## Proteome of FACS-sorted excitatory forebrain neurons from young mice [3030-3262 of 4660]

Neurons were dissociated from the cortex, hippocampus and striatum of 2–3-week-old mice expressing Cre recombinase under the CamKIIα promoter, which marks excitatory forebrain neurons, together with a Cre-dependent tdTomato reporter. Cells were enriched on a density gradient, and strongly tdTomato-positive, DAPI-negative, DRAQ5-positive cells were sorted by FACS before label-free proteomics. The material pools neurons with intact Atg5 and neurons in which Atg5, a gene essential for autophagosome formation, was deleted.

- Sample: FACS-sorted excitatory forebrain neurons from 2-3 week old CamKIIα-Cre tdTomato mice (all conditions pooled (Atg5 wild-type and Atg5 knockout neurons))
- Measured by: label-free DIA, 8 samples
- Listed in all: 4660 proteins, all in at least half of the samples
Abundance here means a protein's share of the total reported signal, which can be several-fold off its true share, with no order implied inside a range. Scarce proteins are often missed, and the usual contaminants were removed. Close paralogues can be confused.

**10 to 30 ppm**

| gene | protein id | description |
| --- | --- | --- |
| Abcb8 | Q9CXJ4 | Mitochondrial potassium channel ATP-binding subunit |
| Abcd3 | P55096 | ATP-binding cassette sub-family D member 3 |
| Acads | Q07417 | Short-chain specific acyl-CoA dehydrogenase, mitochondrial |
| Aco1 | P28271 | Cytoplasmic aconitate hydratase |
| Adck1 | Q9D0L4 | AarF domain-containing protein kinase 1 |
| Adgrl1 | Q80TR1 | Adhesion G protein-coupled receptor L1 |
| Ahdc1 | Q6PAL7 | Transcription factor Gibbin |
| Aimp2 | Q8R010 | Aminoacyl tRNA synthase complex-interacting multifunctional protein 2 |
| Akt3 | Q9WUA6 | RAC-gamma serine/threonine-protein kinase |
| Alg9 | Q8VDI9 | Alpha-1,2-mannosyltransferase ALG9 |
| Amfr | Q9R049 | E3 ubiquitin-protein ligase AMFR |
| Ampd3 | O08739 | AMP deaminase 3 |
| Anapc7 | Q9WVM3 | Anaphase-promoting complex subunit 7 |
| Ankrd46 | Q8BTZ5 | Ankyrin repeat domain-containing protein 46 |
| Arhgap35 | Q91YM2 | Rho GTPase-activating protein 35 |
| Atf2 | P16951 | Cyclic AMP-dependent transcription factor ATF-2 |
| Atg2b | Q80XK6 | Autophagy-related protein 2 homolog B |
| Bod1l | E9Q6J5 | Biorientation of chromosomes in cell division protein 1-like 1 |
| Brsk1 | Q5RJI5 | Serine/threonine-protein kinase BRSK1 |
| Capns1 | O88456 | Calpain small subunit 1 |
| Carhsp1 | Q9CR86 | Calcium-regulated heat stable protein 1 |
| Ccdc43 | Q9CR29 | Coiled-coil domain-containing protein 43 |
| Ccnk | O88874 | Cyclin-K |
| Ccnt1 | Q9QWV9 | Cyclin-T1 |
| Ccs | Q9WU84 | Copper chaperone for superoxide dismutase |
| Cd200 | O54901 | OX-2 membrane glycoprotein |
| Cdc42bpa | Q3UU96 | Serine/threonine-protein kinase MRCK alpha |
| Cep170 | Q6A065 | Centrosomal protein of 170 kDa |
| Cept1 | Q8BGS7 | Choline/ethanolaminephosphotransferase 1 |
| Cert1 | Q9EQG9 | Ceramide transfer protein |
| Chd8 | Q09XV5 | Chromodomain-helicase-DNA-binding protein 8 |
| Chst1 | Q9EQC0 | Carbohydrate sulfotransferase 1 |
| Cnn3 | Q9DAW9 | Calponin-3 |
| Cnot7 | Q60809 | CCR4-NOT transcription complex subunit 7 |
| Cnot9 | Q9JKY0 | CCR4-NOT transcription complex subunit 9 |
| Coasy | Q9DBL7 | Bifunctional coenzyme A synthase |
| Csk | P41241 | Tyrosine-protein kinase CSK |
| Ctbp2 | P56546 | C-terminal-binding protein 2 |
| Cx3cl1 | O35188 | Fractalkine |
| Cyb5a | P56395 | Cytochrome b5 |
| Cyfip1 | Q7TMB8 | Cytoplasmic FMR1-interacting protein 1 |
| Dap3 | Q9ER88 | Small ribosomal subunit protein mS29 |
| Dctn6 | Q9WUB4 | Dynactin subunit 6 |
| Ddi2 | A2ADY9 | Protein DDI1 homolog 2 |
| Dgkg | Q91WG7 | Diacylglycerol kinase gamma |
| Diaph1 | O08808 | Protein diaphanous homolog 1 |
| Doc2a | Q7TNF0 | Double C2-like domain-containing protein alpha |
| Dpf2 | Q61103 | Zinc finger protein ubi-d4 |
| Dpp10 | Q6NXK7 | Inactive dipeptidyl peptidase 10 |
| Dtna | Q9D2N4 | Dystrobrevin alpha |
| Dzip3 | Q7TPV2 | E3 ubiquitin-protein ligase DZIP3 |
| Edc3 | Q8K2D3 | Enhancer of mRNA-decapping protein 3 |
| Ehmt2 | Q9Z148 | Histone-lysine N-methyltransferase EHMT2 |
| Elac2 | Q80Y81 | Zinc phosphodiesterase ELAC protein 2 |
| Emc4 | Q9CZX9 | ER membrane protein complex subunit 4 |
| Ercc3 | P49135 | General transcription and DNA repair factor IIH helicase/translocase subunit XPB |
| Exosc1 | Q9DAA6 | Exosome complex component CSL4 |
| Exosc5 | Q9CRA8 | Exosome complex component RRP46 |
| Exosc7 | Q9D0M0 | Exosome complex exonuclease RRP42 |
| Extl3 | Q9WVL6 | Exostosin-like 3 |
| Fah | P35505 | Fumarylacetoacetase |
| Fahd2a | Q3TC72 | Oxaloacetate tautomerase Fahd2a, mitochondrial |
| Fam120b | Q6RI63 | Constitutive coactivator of peroxisome proliferator-activated receptor gamma |
| Fcsk | Q7TMC8 | L-fucose kinase |
| Fmnl1 | Q9JL26 | Formin-like protein 1 |
| Fnbp1 | Q80TY0 | Formin-binding protein 1 |
| Fra10ac1 | Q8BP78 | Protein FRA10AC1 homolog |
| Fv1 | P70213 | Friend virus susceptibility protein 1 |
| Galk1 | Q9R0N0 | Galactokinase |
| Galnt1 | O08912 | Polypeptide N-acetylgalactosaminyltransferase 1 |
| Gcc1 | Q9D4H2 | GRIP and coiled-coil domain-containing protein 1 |
| Gemin6 | Q9CX53 | Gem-associated protein 6 |
| Gnaz | O70443 | Guanine nucleotide-binding protein G(z) subunit alpha |
| Gne | Q91WG8 | Bifunctional UDP-N-acetylglucosamine 2-epimerase/N-acetylmannosamine kinase |
| Gpalpp1 | Q69ZC8 | GPALPP motifs-containing protein 1 |
| Gramd1b | Q80TI0 | Protein Aster-B |
| Grin2b | Q01097 | Glutamate receptor ionotropic, NMDA 2B |
| Grsf1 | Q8C5Q4 | G-rich sequence factor 1 |
| Gtf2e1 | Q9D0D5 | General transcription factor IIE subunit 1 |
| Gtf2e2 | Q9D902 | General transcription factor IIE subunit 2 |
| Gtf2h1 | Q9DBA9 | General transcription factor IIH subunit 1 |
| Hdac3 | O88895 | Histone deacetylase 3 |
| Hdac6 | Q9Z2V5 | Protein deacetylase HDAC6 |
| Heatr5b | Q8C547 | HEAT repeat-containing protein 5B |
| Hectd3 | Q3U487 | E3 ubiquitin-protein ligase HECTD3 |
| Htt | P42859 | Huntingtin |
| Ints5 | Q8CHT3 | Integrator complex subunit 5 |
| Ip6k1 | Q6PD10 | Inositol hexakisphosphate kinase 1 |
| Ipcef1 | Q5DU31 | Interactor protein for cytohesin exchange factors 1 |
| Isy1 | Q69ZQ2 | Pre-mRNA-splicing factor ISY1 homolog |
| Klhl29 | Q80T74 | Kelch-like protein 29 |
| Kmt2a | P55200 | Histone-lysine N-methyltransferase 2A |
| Krr1 | Q8BGA5 | KRR1 small subunit processome component homolog |
| L2hgdh | Q91YP0 | L-2-hydroxyglutarate dehydrogenase, mitochondrial |
| Large1 | Q9Z1M7 | Xylosyl- and glucuronyltransferase LARGE1 |
| Lars2 | Q8VDC0 | Probable leucine--tRNA ligase, mitochondrial |
| Ldb2 | O55203 | LIM domain-binding protein 2 |
| Lgmn | O89017 | Legumain |
| Lipa | Q9Z0M5 | Lysosomal acid lipase/cholesteryl ester hydrolase |
| Lmtk3 | Q5XJV6 | Serine/threonine-protein kinase LMTK3 |
| Maco1 | Q7TQE6 | Macoilin |
| Map2k7 | Q8CE90 | Dual specificity mitogen-activated protein kinase kinase 7 |
| Mapk10/Mapk8 | Q61831 | Mitogen-activated protein kinase 10 |
| Matk | P41242 | Megakaryocyte-associated tyrosine-protein kinase |
| Maz | P56671 | Myc-associated zinc finger protein |
| Mcm3ap | Q9WUU9 | Germinal-center associated nuclear protein |
| Mcm7 | Q61881 | DNA replication licensing factor MCM7 |
| Mcts1 | Q9DB27 | Malignant T-cell-amplified sequence 1 |
| Mphosph8 | Q3TYA6 | M-phase phosphoprotein 8 |
| Mrpl11 | Q9CQF0 | Large ribosomal subunit protein uL11m |
| Mrpl18 | Q9CQL5 | Large ribosomal subunit protein uL18m |
| Mrps31 | Q61733 | Small ribosomal subunit protein mS31 |
| Mrps9 | Q9D7N3 | Small ribosomal subunit protein uS9m |
| Mtap | Q9CQ65 | S-methyl-5'-thioadenosine phosphorylase |
| Mtmr1 | Q9Z2C4 | Phosphatidylinositol-3-phosphate phosphatase MTMR1 |
| Mtmr7 | Q9Z2C9 | Phosphatidylinositol-3-phosphate phosphatase MTMR7 |
| Myl6 | Q60605 | Myosin light polypeptide 6 |
| Nat8l | Q3UGX3 | N-acetylaspartate synthetase |
| Ndufaf4 | Q9D1H6 | NADH dehydrogenase [ubiquinone] 1 alpha subcomplex assembly factor 4 |
| Nfia | Q02780 | Nuclear factor 1 A-type |
| Nhp2 | Q9CRB2 | H/ACA ribonucleoprotein complex subunit 2 |
| Nipbl | Q6KCD5 | Nipped-B-like protein |
| Nisch | Q80TM9 | Nischarin |
| Nr2f1 | Q60632 | COUP transcription factor 1 |
| Nsd2 | Q8BVE8 | Histone-lysine N-methyltransferase NSD2 |
| Nsd3 | Q6P2L6 | Histone-lysine N-methyltransferase NSD3 |
| Nt5c2 | Q3V1L4 | Cytosolic purine 5'-nucleotidase |
| Nudt5 | Q9JKX6 | ADP-sugar pyrophosphatase |
| Nudt9 | Q8BVU5 | ADP-ribose pyrophosphatase, mitochondrial |
| Nup35 | Q8R4R6 | Nucleoporin NUP35 |
| Osbpl9 | A2A8Z1 | Oxysterol-binding protein-related protein 9 |
| Otud4 | B2RRE7 | OTU domain-containing protein 4 |
| Oxsr1 | Q6P9R2 | Serine/threonine-protein kinase OSR1 |
| Papola | Q61183 | Poly(A) polymerase alpha |
| Pck2 | Q8BH04 | Phosphoenolpyruvate carboxykinase [GTP], mitochondrial |
| Pcmt1 | P23506 | Protein-L-isoaspartate(D-aspartate) O-methyltransferase |
| Pde4dip | Q80YT7 | Myomegalin |
| Pdk1 | Q8BFP9 | [Pyruvate dehydrogenase (acetyl-transferring)] kinase isozyme 1, mitochondrial |
| Phc3 | Q8CHP6 | Polyhomeotic-like protein 3 |
| Pik3r4 | Q8VD65 | Phosphoinositide 3-kinase regulatory subunit 4 |
| Pitpnb | P53811 | Phosphatidylinositol transfer protein beta isoform |
| Plekha6 | Q7TQG1 | Pleckstrin homology domain-containing family A member 6 |
| Pnma8a | Q80VM8 | Paraneoplastic antigen-like protein 8A |
| Pnpla8 | Q8K1N1 | Calcium-independent phospholipase A2-gamma |
| Pold3 | Q9EQ28 | DNA polymerase delta subunit 3 |
| Ptpn2 | Q06180 | Tyrosine-protein phosphatase non-receptor type 2 |
| Pus7 | Q91VU7 | Pseudouridylate synthase 7 homolog |
| Qrsl1 | Q9CZN8 | Glutamyl-tRNA(Gln) amidotransferase subunit A, mitochondrial |
| Qsox2 | Q3TMX7 | Sulfhydryl oxidase 2 |
| Rab23 | P35288 | Ras-related protein Rab-23 |
| Rab3b | Q9CZT8 | Ras-related protein Rab-3B |
| Ralgapa1 | Q6GYP7 | Ral GTPase-activating protein subunit alpha-1 |
| Ranbp10 | Q6VN19 | Ran-binding protein 10 |
| Rasgrf2 | P70392 | Ras-specific guanine nucleotide-releasing factor 2 |
| Rbm3 | O89086 | RNA-binding protein 3 |
| Rbm7 | Q9CQT2 | RNA-binding protein 7 |
| Rdh11 | Q9QYF1 | Retinol dehydrogenase 11 |
| Reep3 | Q99KK1 | Receptor expression-enhancing protein 3 |
| Rfc3 | Q8R323 | Replication factor C subunit 3 |
| Rfc5 | Q9D0F6 | Replication factor C subunit 5 |
| Rgs14 | P97492 | Regulator of G-protein signaling 14 |
| Rhbdd2 | Q8VEK2 | Rhomboid domain-containing protein 2 |
| Ric8a | Q3TIR3 | Chaperone Ric-8A |
| Rmdn1 | Q9DCV4 | Regulator of microtubule dynamics protein 1 |
| Rnf170 | Q8CBG9 | E3 ubiquitin-protein ligase RNF170 |
| Rngtt | O55236 | mRNA-capping enzyme |
| Rpf2 | Q9JJ80 | Ribosome production factor 2 homolog |
| Rprd2 | Q6NXI6 | Regulation of nuclear pre-mRNA domain-containing protein 2 |
| Rps19bp1 | Q8C6B9 | Active regulator of SIRT1 |
| Rsu1 | Q01730 | Ras suppressor protein 1 |
| Rufy2 | Q8R4C2 | RUN and FYVE domain-containing protein 2 |
| Rybp | Q8CCI5 | RING1 and YY1-binding protein |
| Scaf1 | Q5U4C3 | Splicing factor, arginine/serine-rich 19 |
| Scgn | Q91WD9 | Secretagogin |
| Scn2a | B1AWN6 | Sodium channel protein type 2 subunit alpha |
| Scyl1 | Q9EQC5 | N-terminal kinase-like protein |
| Septin4 | P28661 | Septin-4 |
| Sfswap | Q3USH5 | Splicing factor, suppressor of white-apricot homolog |
| Sgip1 | Q8VD37 | SH3-containing GRB2-like protein 3-interacting protein 1 |
| Slc25a13 | Q9QXX4 | Electrogenic aspartate/glutamate antiporter SLC25A13, mitochondrial |
| Slc25a51 | Q5HZI9 | Mitochondrial nicotinamide adenine dinucleotide transporter SLC25A51 |
| Slc30a9 | Q5IRJ6 | Proton-coupled zinc antiporter SLC30A9, mitochondrial |
| Smarcd2 | Q99JR8 | SWI/SNF-related matrix-associated actin-dependent regulator of chromatin subfamily D member 2 |
| Snx4 | Q91YJ2 | Sorting nexin-4 |
| Sord | Q64442 | Sorbitol dehydrogenase |
| Spcs1 | Q9D958 | Signal peptidase complex subunit 1 |
| Spryd4 | Q91WK1 | SPRY domain-containing protein 4 |
| Srbd1 | Q497V5 | S1 RNA-binding domain-containing protein 1 |
| Stam | P70297 | Signal transducing adapter molecule 1 |
| Stat1 | P42225 | Signal transducer and activator of transcription 1 |
| Steep1 | Q8VDP2 | STING ER exit protein |
| Strip1 | Q8C079 | Striatin-interacting protein 1 |
| Synpo | Q8CC35 | Synaptopodin |
| Tapt1 | Q4VBD2 | Transmembrane anterior posterior transformation protein 1 |
| Tasp1 | Q8R1G1 | Threonine aspartase 1 |
| Tbc1d10b | Q8BHL3 | TBC1 domain family member 10B |
| Tbcd | Q8BYA0 | Tubulin-specific chaperone D |
| Tbl3 | Q8C4J7 | Transducin beta-like protein 3 |
| Tln1 | P26039 | Talin-1 |
| Tm9sf1 | Q9DBU0 | Transmembrane 9 superfamily member 1 |
| Tmcc1 | Q69ZZ6 | Transmembrane and coiled-coil domains protein 1 |
| Tmed8 | Q3UHI4 | Protein TMED8 |
| Tmem160 | Q9D938 | Transmembrane protein 160 |
| Tmem63b | Q3TWI9 | Mechanosensitive cation channel TMEM63B |
| Tmem68 | Q9D850 | DGAT1/2-independent enzyme synthesizing storage lipids |
| Trappc11 | B2RXC1 | Trafficking protein particle complex subunit 11 |
| Trappc12 | Q8K2L8 | Trafficking protein particle complex subunit 12 |
| Trappc2l | Q9JME7 | Trafficking protein particle complex subunit 2-like protein |
| Trmt6 | Q8CE96 | tRNA (adenine(58)-N(1))-methyltransferase non-catalytic subunit TRM6 |
| Txndc12 | Q9CQU0 | Thioredoxin domain-containing protein 12 |
| Ube2q1 | Q7TSS2 | Ubiquitin-conjugating enzyme E2 Q1 |
| Uhrf2 | Q7TMI3 | E3 ubiquitin-protein ligase UHRF2 |
| Usp19 | Q3UJD6 | Ubiquitin carboxyl-terminal hydrolase 19 |
| Utp4 | Q8R2N2 | U3 small nucleolar RNA-associated protein 4 homolog |
| Vcl | Q64727 | Vinculin |
| Vezt | Q3ZK22 | Vezatin |
| Vps4b | P46467 | Vacuolar protein sorting-associated protein 4B |
| Vti1a | O89116 | Vesicle transport through interaction with t-SNAREs homolog 1A |
| Washc5 | Q8C2E7 | WASH complex subunit 5 |
| Wdfy1 | E9Q4P1 | WD repeat and FYVE domain-containing protein 1 |
| Wdr44 | Q6NVE8 | WD repeat-containing protein 44 |
| Xpo4 | Q9ESJ0 | Exportin-4 |
| Ybx3 | Q9JKB3 | Y-box-binding protein 3 |
| Ythdf2 | Q91YT7 | YTH domain-containing family protein 2 |
| Zbtb7a | O88939 | Zinc finger and BTB domain-containing protein 7A |
| Zc3h4 | Q6ZPZ3 | Zinc finger CCCH domain-containing protein 4 |
| Zgpat | Q8VDM1 | Zinc finger CCCH-type with G patch domain-containing protein |
| Zhx3 | Q8C0Q2 | Zinc fingers and homeoboxes protein 3 |
| Zmym3 | Q9JLM4 | Zinc finger MYM-type protein 3 |
| Znf280d | Q68FE8 | Zinc finger protein 280D |
| Znf281 | Q99LI5 | Zinc finger protein 281 |
| Znf385b | Q8BXJ8 | Zinc finger protein 385B |
| Znf830 | Q8R1N0 | Zinc finger protein 830 |